# Mical3, [F-actin]-monooxygenase MICAL3 in Mus musculus

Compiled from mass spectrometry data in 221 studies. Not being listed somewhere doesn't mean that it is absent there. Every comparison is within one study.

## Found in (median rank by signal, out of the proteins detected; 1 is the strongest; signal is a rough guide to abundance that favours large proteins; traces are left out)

thalamus — no. 650 of 8800 (1 study)
reticulocytes — no. 350 of 2500 (1 study)
frontal cortex — no. 900 of 5400 (2 studies, 500 to 1300)
prefrontal cortex — no. 990 of 5600 (4 studies, 490 to 1700)
primary neurons — no. 1400 of 9200 (1 study)
striatum — no. 1100 of 5700 (7 studies, 260 to 2300)
round spermatids — no. 1300 of 7000 (1 study)
cortical neurons (Mus musculus with West Nile virus) — no. 1200 of 4800 (1 study)
cerebral cortex — no. 1500 of 6500 (10 studies, middle half 860 to 2400)
cardiomyocytes — no. 1200 of 3500 (2 studies, 470 to 1900)
cultured hippocampal neurons — no. 1400 of 4400 (1 study)
naive CD4+ T cells — no. 1400 of 4500 (1 study)
midbrain — no. 1600 of 5100 (1 study)
forebrain — no. 2000 of 7600 (1 study)
heart left ventricle — no. 1600 of 5000 (3 studies, 1600 to 1700)
kidney glomerulus — no. 2200 of 8800 (1 study)
thoracic aorta — no. 2100 of 7900 (1 study)
glomeruli — no. 2400 of 9700 (1 study)
cerebellum — no. 1900 of 6000 (7 studies, 290 to 2700)
brain — no. 1900 of 5800 (35 studies, middle half 750 to 2300)
cortical thymic epithelial cells — no. 1400 of 2900 (1 study)
olfactory bulb — no. 1600 of 3600 (3 studies, 540 to 1600)
hippocampus — no. 1900 of 5000 (25 studies, middle half 1400 to 2600)
nucleus accumbens — no. 2000 of 5400 (1 study)
dentate gyrus — no. 1900 of 4700 (1 study)
embryo head — no. 2400 of 7400 (1 study)
corpus callosum — no. 2100 of 5100 (2 studies, 1600 to 2500)
lung fibroblasts — no. 2500 of 7100 (1 study)
hypothalamus — no. 2300 of 6200 (6 studies, 200 to 3800)
cortex — no. 1900 of 4200 (1 study)
cortical neurons — no. 2400 of 6000 (5 studies, 340 to 3300)
spermatogonia — no. 2400 of 5900 (2 studies, 1700 to 3000)
subcutaneous adipose tissue — no. 2500 of 6200 (2 studies, 1700 to 3300)
mixed forebrain culture — no. 1900 of 3300 (1 study)
testis — no. 3200 of 9600 (2 studies, 1300 to 5100)
Purkinje cells — no. 1700 of 2600 (1 study)
medial prefrontal cortex — no. 1700 of 2400 (1 study)
ventral tegmental area — no. 2000 of 3200 (1 study)
pancreatic islets — no. 3200 of 8400 (3 studies, 3100 to 3300)
podocytes — no. 3000 of 7400 (1 study)
spermatocytes — no. 2900 of 7000 (1 study)
cortical GFP-negative cells — no. 2200 of 3900 (2 studies, 2100 to 2300)
right ventricle — no. 2600 of 5100 (1 study)
ML-1 cells — no. 3100 of 7100 (1 study)
hepatoma cells — no. 3400 of 8600 (1 study)
spinal cord — no. 2200 of 3400 (4 studies, 1900 to 3700)
liver — no. 2900 of 6000 (17 studies, middle half 2100 to 3800)
dentate gyrus granule cell layer — no. 2300 of 3700 (1 study)
visceral adipose tissue — no. 3600 of 8700 (1 study)
skeletal muscle — no. 2400 of 3800 (3 studies, 1800 to 3600)
kidney — no. 3400 of 7400 (5 studies, 2000 to 5600)
cortico-hippocampal neurons — no. 2400 of 3800 (1 study)
IMG microglial cells — no. 3500 of 8100 (1 study)
hippocampal neurons — no. 3400 of 7300 (2 studies, 2800 to 4000)
left atrium — no. 2900 of 5300 (2 studies, 2400 to 3500)
heart — no. 2800 of 4400 (7 studies, 1200 to 3800)
right atrium — no. 3100 of 5500 (2 studies, 2500 to 3600)
hippocampal CA pyramidal cell layer — no. 2600 of 3800 (1 study)
B16 cells — no. 3200 of 5600 (1 study)
NIH-3T3 cells — no. 3500 of 6800 (1 study)
induced regulatory T cells — no. 2600 of 3800 (1 study)
left ventricle — no. 3100 of 5200 (2 studies, 2500 to 3700)
brown adipose tissue — no. 3500 of 6000 (3 studies, 1400 to 3700)
sciatic nerve — no. 4000 of 7000 (3 studies, 2400 to 4400)
lung tumor — no. 3600 of 5500 (1 study)
dorsal root ganglion — no. 4200 of 7600 (2 studies, 3600 to 4900)
retina — no. 4300 of 7500 (2 studies, 3800 to 4700)
cardiac outflow tract — no. 3900 of 6200 (1 study)
adipose tissue — no. 4200 of 6500 (1 study)
anterior presomitic mesoderm — no. 4500 of 7500 (1 study)
small intestine — no. 4300 of 6900 (1 study)
MIN6 cells — no. 4800 of 8300 (1 study)
gonadal adipose tissue — no. 4200 of 6400 (1 study)
somites — no. 4600 of 7500 (1 study)
glomerulus — no. 4300 of 6300 (3 studies, 3500 to 4900)
stomach — no. 4700 of 7700 (3 studies, 4700 to 4900)
ovary — no. 4800 of 7900 (1 study)
Hepa 1-6 cells — no. 4800 of 7800 (1 study)
large intestine — no. 4700 of 7300 (1 study)
posterior presomitic mesoderm — no. 4700 of 7400 (1 study)
Th2 cells — no. 4700 of 7200 (1 study)
B cells — no. 4800 of 7500 (1 study)
lung — no. 4700 of 7000 (7 studies, 1900 to 6100)
spleen — no. 5000 of 7900 (6 studies, 2800 to 5700)
embryonic fibroblasts — no. 4900 of 7200 (2 studies, 4600 to 5300)
brain endothelial cells — no. 5000 of 7200 (1 study)

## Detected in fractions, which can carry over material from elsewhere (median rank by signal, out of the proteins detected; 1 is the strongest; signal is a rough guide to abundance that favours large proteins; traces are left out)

cerebral cortex, synaptoneurosomes — no. 360 of 8600 (1 study)
brain, membranes — no. 540 of 3900 (3 studies, 530 to 910)
striatum, synaptosomes — no. 790 of 7800 (1 study)
cerebral cortex, synaptosomes — no. 1000 of 6400 (2 studies, 420 to 1600)
gonadal white adipocytes, culture medium — no. 1300 of 6900 (1 study)
hippocampus, synaptosomes — no. 1300 of 6400 (2 studies, 440 to 2200)
heart left ventricle, soluble fraction — no. 1300 of 5500 (1 study)
brain, synaptoneurosomes — no. 1200 of 4300 (1 study)

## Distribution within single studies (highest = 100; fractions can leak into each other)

right atrium 100, left atrium 66, left ventricle 52, right ventricle 27
brain 100, kidney 36, liver 34
brain 100, liver 42, kidney 37
brain 100, skeletal muscle 42, heart 41, small intestine 36, down to bone marrow 26
dorsal spinal cord 100, sciatic nerve 93, paw skin 29, dorsal root ganglion 19

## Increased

decellularized extracellular matrix of colon from mice; DSS colitis day 80 vs healthy: 3.4-fold (n=5)
46C mouse embryonic stem cells; 2i + LIF medium vs serum + LIF medium: 1.7-fold (n=2)
immortalized bone-marrow-derived macrophages from mice; Pam3CSK4 priming then transfected Kdo2-lipid A vs untreated: quantified only in Primed + Kdo2 (n=3)
immortalized bone-marrow-derived macrophages from mice; Pam3CSK4 priming then transfected lipid IVa vs untreated: quantified only in Primed + IVa (n=3)
neocortex lysate of CD-1 mice; E15.5 vs E14: 2.9-fold (n=3)
sorted blood reticulocytes of mice; Ube2h conditional knockout vs wild type: 1.4-fold (n=3)
subcutaneous white adipose tissue of adult male C57BL/6 mice; high-fat diet vs control diet: 1.7-fold (n=6)

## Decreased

FACS-sorted blood progenitor cells from mice; GATA-2 -77 enhancer mutant vs wild type: 1.7-fold (n=3)
EpCAM+ colonic epithelial cells sorted from distal colon of C57BL/6 mice; wild-type C. rodentium-attached cells (6 dpi) vs uninfected: 2.7-fold (n=3)
EpCAM+ colonic epithelial cells sorted from distal colon of C57BL/6 mice; CRM12 C. rodentium-attached cells (6 dpi) vs uninfected: 3-fold (n=3)
medium conditioned for 24 h by gonadal white adipose tissue adipocytes from high-fat-diet-fed mice; medium from Atg7 knockout adipocytes vs medium from wild type adipocytes, both on high-fat diet: 2.4-fold (n=4)
heart tissue of mice; heterozygous Chchd10 mutant knock-in vs wild type: 1.7-fold (n=4)
primary hepatocytes isolated from liver of adult male C57BL/6NTac mice and 2D-cultured vs liver of adult male C57BL/6NTac mice; 24 h 2D culture of primary hepatocytes vs whole liver: 1.7-fold (n=8)
YFP-high sorted Purkinje neurons of mice; Mfn2 knockout vs control, at 8 weeks: 2.2-fold (n=3)

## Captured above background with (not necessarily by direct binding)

streptavidin pull-downs from brainstem of adult mice; TH-Cre;Rosa26-TurboID biotinylated-protein pull-down vs wild-type without TurboID: 2.8-fold (n=3)
anti-KLF5 and control IgG immunoprecipitations from mouse E14 embryonic stem cells; KLF5 antibody pull-down vs IgG control: quantified only in ESC KLF5 (n=3)
streptavidin pull-downs from sternocleidomastoid muscle of biotin-injected mice; neurofascin-155-TurboID proximity labelling vs no-TurboID control: quantified only in Nfasc-TurboID (n=2)
anti-KLF5 and control IgG immunoprecipitations from mouse trophoblast stem cells; KLF5 antibody pull-down vs IgG control: quantified only in TSC KLF5 (n=3)

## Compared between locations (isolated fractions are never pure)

Mus musculus; brain capillary fraction vs whole brain lysate: 2.9-fold lower (n=4)
Mus musculus; isolated brain endothelial cells vs full brain tissue: 26-fold lower (n=4)
Mus musculus synaptic membranes; cerebellum vs hippocampus, males: 1.7-fold higher (n=4)
Mus musculus; cerebellum vs frontal cortex: 1.6-fold lower (n=8)
Mus musculus; dorsal spinal cord vs dorsal root ganglia: 5.2-fold higher (n=6)
Mus musculus; kidney vs brain: 2.8-fold lower (n=2)
Mus musculus; kidney vs brain: 2.7-fold lower (n=2)
Mus musculus; liver vs brain: 2.9-fold lower (n=2)
Mus musculus; liver vs brain: 2.4-fold lower (n=2)
heart tissue of mice; right atrium vs right ventricle: 3.2-fold higher (n=3)

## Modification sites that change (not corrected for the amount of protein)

K1832 ubiquitylation (GlyGly on lysine) (Q8CJ19): tibialis anterior muscle of adult C57BL/6 mice electroporated with plasmid; MuRF1 overexpression vs empty vector control: 2.3-fold lower (n=4)
S1150 phosphorylation (Q8CJ19): mouse 3T3-L1 adipocytes differentiated in culture; dexamethasone vs untreated, both insulin-stimulated: 1.9-fold lower (n=4)
S1153 phosphorylation (Q8CJ19): 3T3-L1 adipocytes differentiated in culture from fibroblasts; BCNU and auranofin (2 h) vs untreated, both stimulated with insulin: 2.7-fold lower (n=4)
S1154 phosphorylation (Q8CJ19): 3T3-L1 adipocytes differentiated in culture from fibroblasts; insulin stimulation vs no insulin, both untreated: 2.3-fold higher (n=4)
S1154 phosphorylation (Q8CJ19): cortex of 4-6 week-old mice; TrkC D240A;D242A knock-in vs wild type: 1.3-fold lower (n=4)
S1154 phosphorylation (UID38380): mouse IB10 embryonic stem cells; 1 Gy X-rays vs unirradiated, 4 h after irradiation: 1.7-fold lower (n=6)
S1171 and/or S1179 phosphorylation (Q8CJ19): Erk1-knockout, Erk2-null mouse embryonic stem cells expressing analogue-sensitive Erk2 Q103A and inducible cRAF-ErT2; 4OHT induction of cRAF-ErT2 (2 h) vs non-induced, both with DMSO: 2.2-fold higher (n=3)
S1171 and/or S1179 phosphorylation (Q8CJ19): Erk1-knockout, Erk2-null mouse embryonic stem cells expressing analogue-sensitive Erk2 Q103A and inducible cRAF-ErT2; 1-NM-PP1 vs DMSO pretreatment, both with 4OHT induction: 1.7-fold lower (n=3)
S1171+S1179 phosphorylation (Q8CJ19): hippocampus of 4-week-old mice; TrkC D240A;D242A knock-in vs wild type: 1.3-fold higher (n=4)
S1179 phosphorylation (Q8CJ19): cultured hippocampal neurons from mouse embryos (DIV21); high KCl (56 mM, 5 min) vs low KCl (5.6 mM, 5 min): 1.6-fold lower (n=4)
S1187 phosphorylation (Q8CJ19): mouse 3T3-L1 adipocytes differentiated in culture; insulin (100 nM, 10 min) vs no insulin, in control cells: 1.5-fold higher (n=6)
S1187 phosphorylation (Q8CJ19): mouse 3T3-L1 adipocytes differentiated in culture; insulin (100 nM, 10 min) vs no insulin, in MPQ-treated cells: 1.5-fold higher (n=4)
S1187 phosphorylation (Q8CJ19): mouse 3T3-L1 adipocytes differentiated in culture; chronic insulin vs untreated, both insulin-stimulated: 1.7-fold lower (n=4)
S1187 phosphorylation (Q8CJ19): quiescent primary lung fibroblasts from mice, grown to confluence in culture; 450 mOsm/l medium vs 350 mOsm/l control, both at 37 °C: 1.3-fold higher (n=2)
S1187 phosphorylation (Q8CJ19): quiescent primary lung fibroblasts from mice, grown to confluence in culture; 32 °C vs 37 °C, both in 350 mOsm/l medium: 1.3-fold lower (n=2)
S1216 phosphorylation (Q8CJ19): 3T3-L1 adipocytes differentiated in culture from fibroblasts; BCNU and auranofin (2 h) vs untreated, both stimulated with insulin: 1.7-fold higher (n=4)
S1216 phosphorylation (Q8CJ19): 3T3-L1 adipocytes differentiated in culture from fibroblasts; insulin stimulation vs no insulin, both untreated: quantified only in control insulin (n=4)
S1216 phosphorylation (Q8CJ19): mouse 3T3-L1 adipocytes differentiated in culture; insulin (100 nM, 10 min) vs no insulin, in control cells: 7.4-fold higher (n=6)
S1216 phosphorylation (Q8CJ19): mouse 3T3-L1 adipocytes differentiated in culture; insulin (100 nM, 10 min) vs no insulin, in dexamethasone-treated cells: 6.5-fold higher (n=4)
S1216 phosphorylation (Q8CJ19): mouse 3T3-L1 adipocytes differentiated in culture; insulin (100 nM, 10 min) vs no insulin, in TNF-treated cells: 5-fold higher (n=4)
S1216 phosphorylation (Q8CJ19): mouse 3T3-L1 adipocytes differentiated in culture; insulin (100 nM, 10 min) vs no insulin, in MPQ-treated cells: 8.2-fold higher (n=4); this study has 3 more such comparisons
S1216 phosphorylation (Q8CJ19): ULK1/ULK2 double knockout mouse embryonic fibroblasts; HBSS starvation (1 h) vs fed DMEM, in ULK1-re-expressing cells: 1.5-fold lower (n=5)
S1216 phosphorylation (Q8CJ19): Erk1-knockout, Erk2-null mouse embryonic stem cells expressing analogue-sensitive Erk2 Q103A and inducible cRAF-ErT2; 4OHT induction of cRAF-ErT2 (2 h) vs non-induced, both with DMSO: 2.1-fold higher (n=3)
S1216 phosphorylation (Q8CJ19): mouse NIH3T3 cell clones stably expressing human Erk1; day 3 vs day 1 after plating, wild-type Erk1: 1.8-fold lower (n=3)
S1216 phosphorylation (Q8CJ19): mouse NMuMG mammary epithelial cells stably expressing the indicated construct; Fgfr2 lacking exon 18 overexpression vs GFP: 2.4-fold higher (n=4)
S1216 phosphorylation (Q8CJ19): mouse NMuMG mammary epithelial cells stably expressing the indicated construct; Fgfr2 lacking exon 18 vs full-length Fgfr2: 2-fold higher (n=4)
S1216 phosphorylation (Q8CJ19): mouse NMuMG mammary epithelial cells stably expressing the indicated construct; Fgfr2 lacking exon 18 fused to Bicc1 vs full-length Fgfr2 fused to Bicc1: 1.5-fold higher (n=3)
S1307 phosphorylation (Q8CJ19): mouse 3T3-L1 adipocytes differentiated in culture; chronic insulin vs untreated, both insulin-stimulated: 1.7-fold lower (n=4)
S1307 phosphorylation (Q8CJ19): mouse 3T3-L1 adipocytes differentiated in culture; TNF vs untreated, both insulin-stimulated: 1.9-fold higher (n=4)
S1307 phosphorylation (Q8CJ19): mouse 3T3-L1 adipocytes differentiated in culture; antimycin A vs untreated, both insulin-stimulated: 1.5-fold lower (n=4)
S1353 phosphorylation (Q8CJ19): cortex of 4-6 week-old mice; TrkC D240A;D242A knock-in vs wild type: 1.3-fold higher (n=4)
S1363 phosphorylation (Q8CJ19): cultured hippocampal neurons from mouse embryos (DIV21); high KCl (56 mM, 5 min) vs low KCl (5.6 mM, 5 min): 1.9-fold higher (n=4)
S1404 phosphorylation (Q8CJ19): hippocampus of 4-week-old mice; TrkC D240A;D242A knock-in vs wild type: 1.9-fold higher (n=4)
S1456 phosphorylation (Q8CJ19): mouse 3T3-L1 adipocytes differentiated in culture; antimycin A vs untreated, both insulin-stimulated: 9.3-fold lower (n=4)
S1692 phosphorylation (Q8CJ19): cortex of 4-6 week-old mice; TrkC D240A;D242A knock-in vs wild type: 1.4-fold higher (n=4)
S1695 phosphorylation (Q8CJ19): mouse 3T3-L1 adipocytes differentiated in culture; dexamethasone vs untreated, both insulin-stimulated: 1.5-fold lower (n=4)
S1695 phosphorylation (Q8CJ19): cortex of 4-6 week-old mice; TrkC D240A;D242A knock-in vs wild type: 1.7-fold lower (n=4)
S1695 phosphorylation (Q8CJ19): ULK1/ULK2 double knockout mouse embryonic fibroblasts; HBSS starvation (1 h) vs fed DMEM, in ULK1-re-expressing cells: 1.6-fold lower (n=5)
S1695 phosphorylation (Q8CJ19): mouse NIH3T3 cell clones stably expressing human Erk1; day 3 vs day 1 after plating, wild-type Erk1: 2.1-fold lower (n=3)
S1736 phosphorylation (Q8CJ19): cortex of 4-6 week-old mice; TrkC D240A;D242A knock-in vs wild type: 1.3-fold higher (n=4)
S1769 phosphorylation (Q8CJ19): mouse NMuMG mammary epithelial cells stably expressing the indicated construct; Fgfr2 lacking exon 18 overexpression vs GFP: 2-fold higher (n=4)
S662 phosphorylation (Q8CJ19): cortex of 4-6 week-old mice; TrkC D240A;D242A knock-in vs wild type: 1.4-fold higher (n=4)
S685 phosphorylation (Q8CJ19): mouse 3T3-L1 adipocytes differentiated in culture; insulin (100 nM, 10 min) vs no insulin, in control cells: 6.5-fold higher (n=6)
S685 phosphorylation (Q8CJ19): mouse 3T3-L1 adipocytes differentiated in culture; insulin (100 nM, 10 min) vs no insulin, in TNF-treated cells: 4-fold higher (n=4)
S685 phosphorylation (Q8CJ19): mouse 3T3-L1 adipocytes differentiated in culture; insulin (100 nM, 10 min) vs no insulin, in MPQ-treated cells: 3.7-fold higher (n=4)
S685 phosphorylation (Q8CJ19): mouse 3T3-L1 adipocytes differentiated in culture; insulin (100 nM, 10 min) vs no insulin, in antimycin A-treated cells: 4.2-fold higher (n=4)
S685 phosphorylation (Q8CJ19): mouse 3T3-L1 adipocytes differentiated in culture; chronic insulin vs untreated, both insulin-stimulated: 5.8-fold lower (n=4)
S687 phosphorylation (Q8CJ19): mouse 3T3-L1 adipocytes differentiated in culture; insulin (100 nM, 10 min) vs no insulin, in control cells: quantified only in control insulin (n=6)
S867 phosphorylation (Q8CJ19): ULK1/ULK2 double knockout mouse embryonic fibroblasts; HBSS starvation (1 h) vs fed DMEM, in ULK1-re-expressing cells: 1.5-fold higher (n=5)
S977 phosphorylation (Q8CJ19): ULK1/ULK2 double knockout mouse embryonic fibroblasts; HBSS starvation (1 h) vs fed DMEM, in ULK1-re-expressing cells: 1.7-fold higher (n=5)
T1289 phosphorylation (Q8CJ19): cortex of 4-6 week-old mice; TrkC D240A;D242A knock-in vs wild type: 1.9-fold higher (n=4)
T684 phosphorylation (Q8CJ19): mouse 3T3-L1 adipocytes differentiated in culture; insulin (100 nM, 10 min) vs no insulin, in TNF-treated cells: 5.5-fold higher (n=4)
T684 phosphorylation (Q8CJ19): mouse 3T3-L1 adipocytes differentiated in culture; TNF vs untreated, both unstimulated: 2.9-fold lower (n=4)